ACSS1A (Acetyl-coenzyme A synthetase), Gallus gallus

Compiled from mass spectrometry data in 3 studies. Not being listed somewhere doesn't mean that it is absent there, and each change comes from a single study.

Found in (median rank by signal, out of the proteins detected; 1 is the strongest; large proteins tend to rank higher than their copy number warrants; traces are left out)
* DT40 cells — #1100 of 4100 (1 study)

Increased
* chondrogenic micromass cultures from chicken embryonic limb bud chondroprogenitor cells | day 15 vs day 1 of chondrogenic culture | 2.7-fold (n=3)
* chondrogenic micromass cultures from chicken embryonic limb bud chondroprogenitor cells | day 6 vs day 1 of chondrogenic culture | 2.5-fold (n=3)

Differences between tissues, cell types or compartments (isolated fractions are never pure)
* Gallus gallus embryo cells | migrasomes (trypsin) vs cell body | 2.2-fold higher (n=2)